== Os04g0497400 (6,7-dimethyl-8-ribityllumazine synthase) in Oryza sativa ==

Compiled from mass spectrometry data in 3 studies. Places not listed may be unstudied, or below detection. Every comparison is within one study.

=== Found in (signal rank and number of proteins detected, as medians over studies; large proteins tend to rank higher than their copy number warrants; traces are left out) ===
• seed | #1400 of 6000 (1 study)
• leaf | #1600 of 7700 (2 studies, 1500 to 1800)
• seedling | #2000 of 4200 (1 study)